## Sus scrofa MAN2B2 Alpha-mannosidase

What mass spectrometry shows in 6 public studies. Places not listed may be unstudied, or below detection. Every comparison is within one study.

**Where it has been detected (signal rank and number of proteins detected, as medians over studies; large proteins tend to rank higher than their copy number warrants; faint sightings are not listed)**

- sperm [rank 340 of 1300 (1 study)]
- sperm [rank 850 of 1700 (1 study)]

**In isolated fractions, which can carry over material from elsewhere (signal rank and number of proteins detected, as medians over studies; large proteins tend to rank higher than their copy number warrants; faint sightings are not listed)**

- seminal plasma, extracellular vesicles [rank 180 of 1500 (4 studies, 85 to 260)]